60S ribosomal protein L25 (NCU06226) in Neurospora crassa

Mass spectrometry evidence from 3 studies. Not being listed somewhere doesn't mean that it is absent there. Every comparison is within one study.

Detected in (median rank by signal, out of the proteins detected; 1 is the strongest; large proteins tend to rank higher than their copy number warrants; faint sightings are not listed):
- mycelium  rank 250 of 3600 (1 study)
- cultured cells  rank 250 of 3200 (2 studies, 160 to 340)
- conidia  rank 330 of 3600 (1 study)